Small molecules identified in human blood plasma by untargeted reverse-phase LC-MS/MS

Human blood plasma was extracted with methanol, redissolved in 50% methanol, and separated on a C18 reverse-phase column before tandem mass spectrometry. Compounds were named by matching their fragmentation spectra against reference libraries, so the list covers only molecules that ionize well under these conditions and have library matches.

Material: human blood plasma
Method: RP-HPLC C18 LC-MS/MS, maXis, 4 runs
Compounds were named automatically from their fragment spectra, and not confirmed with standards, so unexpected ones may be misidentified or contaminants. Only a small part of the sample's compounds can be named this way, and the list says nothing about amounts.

Phenylalanine [identified in 4 of 4 runs]
Tryptophan [identified in 4 of 4 runs]
Tyrosine [identified in 4 of 4 runs]
Glycocholic acid [identified in 3 of 4 runs]
N-Acetyltryptophan [identified in 2 of 4 runs]

Three aromatic amino acids (phenylalanine, tryptophan and tyrosine) were matched in every run, alongside the conjugated bile acid glycocholic acid and N-acetyltryptophan.